# Drosophila melanogaster mars Guanylate kinase-associated protein mars [Q7K3L1]

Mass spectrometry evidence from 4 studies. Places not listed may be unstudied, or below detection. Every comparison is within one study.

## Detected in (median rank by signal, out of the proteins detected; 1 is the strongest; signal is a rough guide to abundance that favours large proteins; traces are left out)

  preblastoderm embryo extract	rank 1200 of 2500 (1 study)

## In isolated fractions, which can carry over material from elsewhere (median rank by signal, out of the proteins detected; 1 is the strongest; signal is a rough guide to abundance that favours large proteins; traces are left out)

  embryo, nucleus	rank 340 of 3600 (1 study)
  Kc167 cells, nucleus	rank 900 of 3600 (1 study)

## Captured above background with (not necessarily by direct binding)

  DNA pull-downs of in vitro assembled chromatin from Drosophila melanogaster embryo extract incubated with adult head nuclear extract; meta-loop anchor L34_A39 DNA vs control DNA pull-down: 2.4-fold (n=3)